Homo sapiens Low-density lipoprotein receptor-related protein 6 (LRP6) [O75581]

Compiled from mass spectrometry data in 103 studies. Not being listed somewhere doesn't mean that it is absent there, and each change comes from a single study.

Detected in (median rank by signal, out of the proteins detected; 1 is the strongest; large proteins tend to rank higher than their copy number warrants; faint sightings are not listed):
- Ewing sarcoma cells  #1200 of 7300 (1 study)
- blastocyst  #1400 of 5800 (1 study)
- 2-cell embryo  #1600 of 6100 (1 study)
- germinal vesicle oocytes  #2200 of 6000 (1 study)
- LS180 cells  #3500 of 11000 (1 study)
- heart left ventricle  #1800 of 2500 (1 study)
- D283 Med cells  #3500 of 9600 (1 study)
- A549-ACE2 cells  #2800 of 5700 (1 study)
- A549-ACE2 cells (Homo sapiens with Severe acute respiratory syndrome-related coronavirus)  #2800 of 5700 (1 study)
- A549-ACE2 cells (Homo sapiens with Severe acute respiratory syndrome coronavirus 2)  #2900 of 5700 (1 study)
- fibroblasts  #3500 of 7600 (1 study)
- A673 cells  #3400 of 6300 (1 study)
- A549 cells (Homo sapiens with Simian adenovirus Y25 with Severe acute respiratory syndrome coronavirus 2)  #3500 of 6400 (1 study)
- Huh7 cells  #4400 of 9800 (3 studies, 3600 to 5000)
- A549 cells (Homo sapiens with Influenza A virus)  #4200 of 8800 (2 studies, 3500 to 4900)
- HT-29 cells  #3900 of 6800 (1 study)
- embryoid bodies  #4100 of 7200 (1 study)
- MDA-MB-468 cells  #5100 of 11000 (1 study)
- HEK293 cells  #4700 of 8900 (3 studies, 4600 to 5600)
- skeletal muscle  #3500 of 5100 (1 study)
- HAP1 cells  #4300 of 7200 (5 studies, 2600 to 5300)
- MDA-MB-231 cells  #5000 of 9400 (1 study)
- KM12SM cells  #4200 of 6700 (1 study)
- U2OS cells  #4600 of 8000 (3 studies, 3200 to 6600)
- LS1034 cells  #4600 of 7900 (1 study)
- A549 cells  #4800 of 8200 (6 studies, 2700 to 6400)
- foreskin fibroblasts  #5100 of 8800 (1 study)
- induced pluripotent stem cells  #4600 of 7200 (1 study)
- PC-3 cells  #4400 of 6500 (2 studies, 2500 to 6200)
- MelJuSo cells  #4500 of 6700 (1 study)
- iPSC-derived neural cells  #5000 of 8300 (1 study)
- KYSE-270 cells  #5000 of 8300 (1 study)
- RKO cells  #4700 of 7000 (1 study)
- SW620 cells  #4600 of 6800 (3 studies, 1300 to 4800)
- KM12C cells  #4600 of 6800 (1 study)
- H441 cells  #5000 of 7700 (2 studies, 4600 to 5300)
- lentoid bodies  #5300 of 8700 (1 study)
- SW480 cells  #5100 of 7900 (1 study)
- TT cells  #5200 of 8100 (1 study)
- BT-549 cells  #5000 of 7500 (1 study)
- embryonic stem cells  #5500 of 8900 (1 study)
- HT-1080 cells  #5400 of 8500 (2 studies, 4900 to 6000)
- Jurkat cells  #5300 of 7700 (1 study)
- Flp-In T-REx 293 cells  #5500 of 8300 (1 study)
- SH-SY5Y cells  #5700 of 8700 (1 study)
- 1321N1 cells  #6400 of 11000 (1 study)
- COR-L24 cells  #5700 of 8500 (1 study)
- HCT116 cells  #6400 of 11000 (1 study)
- SK-MEL-28 cells  #6400 of 11000 (1 study)
- KCNR cells  #5900 of 8700 (1 study)
- Mast97 cells  #5900 of 8700 (1 study)
- HEK293T cells  #5900 of 8500 (2 studies, 4800 to 7000)
- trophectoderm-like cells  #6000 of 8600 (1 study)
- iPSC-derived cardiomyocytes  #7600 of 11000 (1 study)

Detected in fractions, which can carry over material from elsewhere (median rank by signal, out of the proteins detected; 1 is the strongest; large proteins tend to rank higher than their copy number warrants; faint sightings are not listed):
- plasma cells, cell surface  #310 of 3500 (1 study)
- RS4;11 cells, cell surface  #290 of 2600 (1 study)
- HFFF-TERT fibroblasts, cell surface  #260 of 1900 (2 studies, 190 to 330)
- PANC-1 cells, cell surface  #280 of 1400 (1 study)
- MIA PaCa-2 cells, cell surface  #310 of 1300 (1 study)
- REH cells, cell surface  #470 of 2300 (1 study)
- HEK293T cells, lysosomes  #540 of 2700 (1 study)
- SEM cells, cell surface  #520 of 2400 (1 study)
- TOM-1 cells, cell surface  #540 of 2300 (1 study)
- MDA-MB-231 cells, culture medium  #690 of 2700 (1 study)
- LS1034 cells, culture medium  #1300 of 5700 (1 study)
- LNCaP cells, extracellular vesicles  #1100 of 3800 (1 study)
- HEK293 cells, mitochondria  #1200 of 4200 (1 study)
- A549 cells, early endosomes (Homo sapiens with Influenza A virus)  #2100 of 7400 (1 study)

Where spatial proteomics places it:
- plasma membrane  U2OS cells, NCI-H322 cells, U251 cells

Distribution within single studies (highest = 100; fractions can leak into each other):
- bone cancer cell lines 100, endometrium cancer cell lines 90, soft tissue cancer cell lines 85, biliary tract cancer cell lines 79, down to haematopoietic and lymphoid cancer cell lines 36
- HCC38 cells 100, CAL-51 cells 71, SUM149PT cells 52, BT-20 cells 50, down to MDA-MB-157 cells 28
- RS4;11 cells cell surface 100, TOM-1 cells cell surface 67, REH cells cell surface 62, SEM cells cell surface 53, down to BEL-1 cells cell surface 2
- RPMI-8402 cells 100, 697 cells 99, KARPAS-45 cells 94, COG-LL-317 cells 91, down to Kasumi-10 cells 22
- fractions of HEK293T cells: SEC61b-positive ER membrane vesicles 100, microsomes 31, whole 15

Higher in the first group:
- SARS-CoV-2 infection vs mock [primary human brain astrocytes cultured from healthy cortical tissue]: 1.5× (n=3)
- microsatellite stable colorectal cancer vs healthy colon [newly synthesized secreted proteins in culture medium of patient-derived colon organoids]: 10× (n=3)
- embryoid bodies vs iPSCs [embryoid bodies differentiated from human hi12 iPSCs vs human hi12 induced pluripotent stem cells]: 1.3× (n=3)
- chloroquine vs untreated [human Hap1 cells]: 2.1× (n=2)
- chloroquine vs untreated, both DDI2 knockout [human Hap1 cells]: 1.8× (n=2)
- TGFB1 (10 ng/mL, 48 h) vs untreated [human HCCLM3 hepatocellular carcinoma cells]: 7.8× (n=3)
- chronic heat stress 39 °C for 1 day vs 37 °C, wild type [human HEK293T cells]: 2.3× (n=3)
- chronic heat stress 39 °C for 4 days vs 37 °C, wild type [human HEK293T cells]: 2.5× (n=3)
- RSL3 vs vehicle (DMSO) [human HT-1080 fibrosarcoma cells]: 1.3× (n=3)
- day 28 of neuronal differentiation vs undifferentiated iPSCs [human KOLF2.1J iPSCs differentiated into neurons in culture]: 2.2× (n=5)
- day 9 of differentiation vs day 0 iPSCs [human Ff-I01 iPSCs differentiated into hepatocyte-like cells in 2D culture]: 1.6× (n=3)
- day 11 of differentiation vs day 0 iPSCs [human Ff-I01 iPSCs differentiated into hepatocyte-like cells in 2D culture]: 1.9× (n=3)
- day 13 of differentiation vs day 0 iPSCs [human Ff-I01 iPSCs differentiated into hepatocyte-like cells in 2D culture]: 2.1× (n=3)
- day 17 of differentiation vs day 0 iPSCs [human Ff-I01 iPSCs differentiated into hepatocyte-like cells in 2D culture]: 2.1× (n=2)
- chronic BRAF-inhibitor resistant vs parental, both DMSO-treated [human K029A melanoma cells]: 1.4× (n=3)
- differentiation day 3 (72 h) vs proliferating myoblasts (day -1) [immortalized human KM155C25 skeletal muscle satellite cells]: 1.3× (n=3)
- large cell neuroendocrine carcinoma vs adenocarcinoma [early-stage non-small cell lung cancer tumours]: 1.3× (n=10)
- differentiated vs undifferentiated, wild type [human SH-SY5Y neuroblastoma cells]: 1.6× (n=3)
- EZH2 inhibitor vs DMSO [human SU-DHL-6 diffuse large B cell lymphoma cells]: 1.7× (n=4)
- DOT1L inhibitor plus EZH2 inhibitor vs DMSO [human SU-DHL-6 diffuse large B cell lymphoma cells]: 1.6× (n=4)

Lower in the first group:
- CR-1-31-B (10 nM, 36 h) vs DMSO [human A375 melanoma cells]: quantified only in A375 DMSO (n=4)
- term vs second trimester gestation [extracellular vesicles isolated from human amniotic fluid]: 4.1× (n=6)
- 3D bioreactor vs 2D plate culture, exomeres [conditioned medium of human DiFi colorectal cancer cells]: 13× (n=3)
- auxin-induced UPF1 depletion (24 h) vs DMSO [human HCT116 cells with auxin-inducible degron-tagged UPF1]: 1.6× (n=4)
- hypoxia (1% O2, 1 week) vs normoxia (21% O2) [human HEK293 wild-type cells]: 1.6× (n=3)
- narciclasine (24 h) vs DMSO [human HMC3 microglial cells]: 1.6× (n=3)
- MERS-CoV infection (24 h) vs mock [human Huh7 hepatoma cells]: 1.4× (n=3)
- day 10 vs day 0 of neuronal differentiation [H9 human embryonic stem cells differentiating into induced neurons by NGN2 induction]: 1.4× (n=2)
- day 12 vs day 0 of neuronal differentiation [H9 human embryonic stem cells differentiating into induced neurons by NGN2 induction]: 1.6× (n=2)
- day 14 of neuronal induction vs undifferentiated iPSCs [human iPSC-derived cells carrying doxycycline-inducible NGN2, cultured feeder-free]: 1.9× (n=3)
- erdafitinib-resistant vs parental [human JMSU1 bladder cancer cells]: 1.5× (n=3)
- 5 uM brequinar (24 h) vs DMSO [human PaTu-8902 pancreatic cancer cells]: 1.8× (n=3)
- compound T (48 h) vs DMSO [human PC3 cells]: 2× (n=3)
- day 18 vs day 0 of neuronal induction, 2D culture [human ReNcell neural stem cells differentiated into neurons]: 1.7× (n=2)
- 2% DMSO vs N2B27 medium without DMSO [human naive pluripotent stem cells differentiated in 2D culture toward trophectoderm]: 1.6×

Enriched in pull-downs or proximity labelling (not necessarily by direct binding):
- CD9-TurboID vs cytosolic TurboID, 30 min biotin [streptavidin pull-downs of biotinylated proteins from CD9-knockout human A549 lung epithelial cells]: quantified only in CD9 uninfected 30 min (n=3)
- CD9-TurboID vs cytosolic TurboID, 60 min biotin [streptavidin pull-downs of biotinylated proteins from CD9-knockout human A549 lung epithelial cells]: quantified only in CD9 uninfected 60 min (n=3)
- CD9-TurboID vs cytosolic TurboID, 240 min biotin [streptavidin pull-downs of biotinylated proteins from CD9-knockout human A549 lung epithelial cells]: quantified only in CD9 uninfected 240 min (n=3)
- 3xFLAG-AMBRA1 pull-down vs 3xFLAG alone, both with pevonedistat [anti-FLAG pull-downs from human BT-16 atypical teratoid rhabdoid tumor cells]: 2.7× (n=5)
- 3xFLAG-AMBRA1 pull-down vs 3xFLAG alone, both with pevonedistat [anti-FLAG pull-downs from human CHLA-266 atypical teratoid rhabdoid tumor cells]: 3.7× (n=5)
- FLAG-ACAD11 pull-down vs empty vector control pull-down [anti-FLAG pull-downs from human HEK293 cells]: 2.3× (n=5)
- Kir2.1 wild-type BioID vs transmembrane control BioID [BirA*-FLAG bait BioID streptavidin pull-downs from human Flp-In T-REx 293 cells]: quantified only in Kir2.1 WT (n=3)
- TurboID-TMEM192 vs cytosolic TurboID-NES, both after starvation and replenishment [streptavidin pull-downs of biotinylated proteins from human Flp-In T-REx 293 cells expressing TurboID fusions]: quantified only in TMEM192 replenished (n=3)
- biotinylated glycoproteins vs non-biotinylated background, parental cells [cell surface of human 293T cells]: 58× (n=4)
- biotinylated glycoproteins vs non-biotinylated background, TECPR2 mutant cells [cell surface of human 293T cells]: 58× (n=4)
- TurboID-TMEM120A vs TurboID-NES [streptavidin pull-downs from ER membrane fractions of human HEK293T cells treated with oleic acid]: 7.4× (n=3)
- wild-type envelope pull-down vs control pull-down [anti-FLAG pull-downs from human Huh7 cells expressing FLAG-tagged dengue virus envelope protein]: quantified only in Huh7 WT E (n=3)
- E273T envelope pull-down vs control pull-down [anti-FLAG pull-downs from human Huh7 cells expressing FLAG-tagged dengue virus envelope protein]: quantified only in Huh7 E273T (n=3)
- endocytosed biotinylated capture vs control capture, hypoxia [streptavidin pull-downs from patient-derived glioblastoma culture U3017MG]: 6.4× (n=3)
- ARID1A antibody pull-down vs IgG control [anti-ARID1A co-immunoprecipitations from human UROtsa urothelial cells]: quantified only in ARID1A IP (n=3)

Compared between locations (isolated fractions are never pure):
- late vs early endosomes, infected without amphotericin B [Homo sapiens A549 cells]: 1.6× lower (n=3)
- exomeres vs extracellular vesicle pellet, 2D culture [conditioned medium of human DiFi colorectal cancer cells]: 4× higher (n=3)
- nucleus vs cytosol [human neural stem cells]: 1.6× higher (n=4)
- RS4;11 B-ALL cells vs EBV B lymphoblastoid cells [Homo sapiens cell surface]: 14× higher (n=3)

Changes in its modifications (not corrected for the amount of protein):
- S1444 phosphorylation (O75581): 10% serum (10 min) vs untreated [human ML-1 cells]: 3.3× lower (n=4)
- S1490 phosphorylation (O75581): 30 min anti-IgM stimulation vs unstimulated, both with DMSO solvent [human BL-2 Burkitt lymphoma cells]: 1.5× higher (n=2)
- S1490 phosphorylation (O75581): DYRK1A(WT)-SFB overexpression vs parental [human RPE-1 retinal pigment epithelial cells]: 2× higher (n=4)
- S1490 phosphorylation (O75581): kinase-dead DYRK1A(K188R)-SFB vs wild-type DYRK1A-SFB overexpression [human RPE-1 retinal pigment epithelial cells]: 2.2× lower (n=4)
- S1508 phosphorylation (O75581): 10% serum (10 min) vs untreated [human ML-1 cells]: 1.8× lower (n=4)
- S1607 phosphorylation (O75581): 10% serum (10 min) vs untreated [human DLD-1 cells]: 3.6× higher (n=4)